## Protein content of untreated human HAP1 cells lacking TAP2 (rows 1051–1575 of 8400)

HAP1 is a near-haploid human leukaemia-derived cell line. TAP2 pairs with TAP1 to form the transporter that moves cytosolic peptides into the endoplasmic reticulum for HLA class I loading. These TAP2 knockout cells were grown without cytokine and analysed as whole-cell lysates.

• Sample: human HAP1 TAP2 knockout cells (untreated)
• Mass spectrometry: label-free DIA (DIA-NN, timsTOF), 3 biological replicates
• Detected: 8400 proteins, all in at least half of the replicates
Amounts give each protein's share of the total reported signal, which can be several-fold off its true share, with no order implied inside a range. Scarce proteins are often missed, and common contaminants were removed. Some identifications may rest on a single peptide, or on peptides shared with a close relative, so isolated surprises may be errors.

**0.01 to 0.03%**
AAAS; AAGAB; AASS; ABCD3; ABCF2; ABRACL; ACADM; ACO1; ACOT9; ADD1; AFG2A; AFG3L2; AK3; AKAP12; AKAP17A; AKR1A1; AKR7A2; ALDH1B1; ALDH5A1.
ALDOC; ANAPC7; ANKRD17; ANO6; ANXA7; AP1G1; AP1M1; AP2A2; AP3M1; APMAP; ARF5; ARF6; ARGLU1; ARL1; ARL8B; ARPC3; ATAD3A; ATP1B3; ATP5PB.
ATP6V0C; ATP6V1B2; ATP6V1G1; ATRX; ATXN2L; BAG2; BAZ1B; BCCIP; BDH2; BMS1; BRD4; BRIX1; BTF3L4; BYSL; BZW1; C11orf54; CAB39L; CAPNS1; CAPZA2.
CARM1; CAT; CBR4; CCAR1; CCDC124; CCDC86; CCNK; CD2BP2; CD63; CDC123; CENPF; CFAP20; CHAF1A; CHD8; CHLSN; CHMP4B; CHORDC1; CIAO1; CIAPIN1.
CIRBP; CISD1; CISD2; CLPX; CNIH4; CNOT1; CNOT2; CNP; COPS3; COPS6; COPS8; CORO1B; COTL1; COX6B1; CPNE1; CPSF7; CPT1A; CRKL; CSK.
CSNK1A1; CSNK2B; CSTB; CSTF2; CTNNA1; CTNND1; CTSZ; CTTN; CYB5B; CYC1; CYFIP1; DARS2; DBI; DBNL; DCAF7; DCLK1; DCTN1; DCTN2; DDX19A.
DDX24; DDX47; DDX50; DDX54; DECR1; DHX16; DHX30; DIS3; DLG1; DNAAF5; DNAJC10; DNASE2; DNM1L; DNM3; DPP3; DRG1; DSP; DTYMK; DYNC1I2.
EBNA1BP2; ECPAS; EDC4; EI24; EIF2B1; ELAC2; ELOA; ELP3; EMC1; EMC7; EMC8; ENOPH1; EPB41; ESYT1; EXOSC2; EXOSC4; EXOSC6; EXOSC9; F11R.
FAH; FAM120A; FANCI; FBXO22; FKBP10; FKBP8; FKBP9; FLNC; FLOT1; FOXK1; FRK; FTH1; FTO; FUBP3; GALK1; GGA1; GGCT; GIGYF2; GLG1.
GNAS; GNPDA1; GPD2; GPKOW; GPS1; GRB2; GSPT2; GSR; GTF3C1; H1-10; HAT1; HAX1; HDAC1; HDGF; HECTD1; HEXA; HLA-B; HMOX2; HSD17B12.
HSDL2; HSPA14; IDI1; IGBP1; IMP3; INTS11; ISOC1; ISYNA1; ITGB1; ITM2A; JMJD6; KDM1A; KIF11; KIF1A; KLC1; KPNA6; KTN1; LAMP1; LARS2.
LAS1L; LASP1; LGALS3BP; LIG1; LIG3; LRRC47; LSG1; LSM14A; LYAR; MANF; MAP2K1; MAP4K4; MCMBP; MDC1; ME1; MED23; MFAP1; MGST1; MMAB.
MOB1B/MOB1A; MOV10; MRE11; MRI1; MRPS22; MRRF; MSH2; MT-CO2; MT1E; MTA1; MYLK4; NAA25; NAA50; NADK2; NAE1; NAMPT; NANS; NAPA; NCAPG.
NCAPH; NCBP1; NCLN; NDRG3; NDUFA13; NDUFA8; NDUFAF2; NDUFB11; NDUFS2; NDUFS3; NDUFV1; NEDD8; NFYC; NHERF1; NHLRC2; NHP2; NIF3L1; NIFK; NIP7.
NIPSNAP1; NKRF; NLE1; NLN; NMT1; NOC2L; NOC4L; NOP58; NRAS; NRDC; NSA2; NSF; NT5DC2; NUDCD1; NUDCD2; NUDT5; NUP133; NUP160; NUP205.
NUP214; NUP35; NUP37; NUP54; NUP85; NUP98; OCIAD1; OGFOD1; OGT; OPA1; OXCT1; PAFAH1B1; PAPSS1; PBDC1; PCBD1; PCMT1; PDCD10; PDCD11; PDCD6IP.
PDLIM1; PDS5A; PDXDC1; PDXK; PEG10; PFDN1; PFDN6; PFKL; PFN2; PGM1; PGM2; PGRMC2; PHF6; PICALM; PIN1; PIR; PITHD1; PITPNB; PLAA.
PLK4; PLP2; PLPBP; PMPCA; PNO1; POFUT1; POLA1; POLA2; POLD2; POLR2A; POLR2F; POLR2H; POP1; PPP1R7; PPP5C; PPP6C; PPP6R3; PQBP1; PRCP.
PREP; PRKAR2A; PRMT3; PRPSAP2; PSAP; PSMB4; PSMD11; PSMG1; PSMG2; PSPC1; PTBP3; PTPN9; PTRH2; PWP2; PYCR1; QKI; QTRT1; RAB10; RAB14.
RAB21; RAB3A; RAB3GAP2; RAB5B; RACGAP1; RAD50; RAE1; RANBP2; RANBP3; RAVER1; RBM10; RBM25; RBX1; RCN2; RDH11; RDX; RECQL; RFC4; RHEB.
RHOT2; RIC8A; RMDN3; RNMT; RO60; RP2; RPA2; RPA3; RPL29; RPP25L; RPS27L; RRAGA; RRBP1; RRM2; RRP1B; RRP9; RRS1; RSRC2; RTRAF.
S100A10; SAFB; SAFB2; SBDS; SCAMP2; SCCPDH; SCRIB; SCRN1; SDF2L1; SEC13; SEC61A1; SEC61B; SEPHS1; SEPTIN2; SFXN1; SGTA; SH3BGRL3; SKIC8; SLC2A1.
SLC4A1AP; SLC7A5; SLIRP; SMARCA1; SMARCB1; SMC3; SMC4; SNRPB2; SNW1; SNX2; SOAT1; SOD2; SON; SORD; SPART; SPCS3; SQSTM1; SRP14; SRP68.
SRP72; SRPK1; SRRM1; SRSF10; SRSF5; STAG2; STAT1; STK26; SUCLG2; SUGP2; SUPT4H1; SURF4; SYPL1; TACC3; TAF15; TBL3; TCOF1; TELO2; THOC2.
THOC3; THUMPD1; TIA1; TIMM17B; TIMM23; TIMM44; TIMM8B; TIPRL; TM9SF2; TMA7; TMED10; TMEM167A; TMEM97; TMSB10; TMSB4X; TOMM22; TOMM70; TP53; TPD52L2.
TPM1; TRAPPC3; TRIM25; TRMT10C; TSN; TSPAN3; TUBB2A; TUBB3; TUBG1; TXNRD1; UBA6; UBAP2L; UBE2A; UBE2K; UBE2R2; UBFD1; UBL4A; UBQLN1; UBXN4.
UCHL5; UCKL1; UGP2; UNC119B; UQCRFS1; UQCRH; USO1; USP39; UTP18; UTP20; UTP4; VBP1; WBP11; WDHD1; WDR3; WDR5; WDR75; WDR82; XPO5.
XPOT; XRCC1; YARS2; YTHDF2; YTHDF3; ZC3H14; ZC3HAV1; ZFR; ZNF207; ZPR1; ZRANB2; ZYX.